Drosophila melanogaster Integrator complex subunit 11 (IntS11)

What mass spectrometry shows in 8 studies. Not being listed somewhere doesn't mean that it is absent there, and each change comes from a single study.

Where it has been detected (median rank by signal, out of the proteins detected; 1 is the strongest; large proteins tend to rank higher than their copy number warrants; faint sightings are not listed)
  preblastoderm embryo extract	#900 of 2500 (1 study)
  S2R+ cells	#1800 of 4200 (1 study)
  larva	#2500 of 5100 (2 studies, 2300 to 2800)
  prepupa	#3200 of 6900 (1 study)

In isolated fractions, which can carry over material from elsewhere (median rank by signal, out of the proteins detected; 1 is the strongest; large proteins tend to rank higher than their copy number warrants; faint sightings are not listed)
  embryo, nucleus	#640 of 3600 (1 study)
  S2 cells, lipid droplets	#750 of 4100 (1 study)
  L2-4 cells, chromatin	#830 of 3400 (1 study)

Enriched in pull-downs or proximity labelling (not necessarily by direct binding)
  anti-FLAG pull-downs from nuclear extracts of Drosophila S2 cells | FLAG-dIntS13 wild-type pull-down vs naive cells pull-down | 16x (n=3)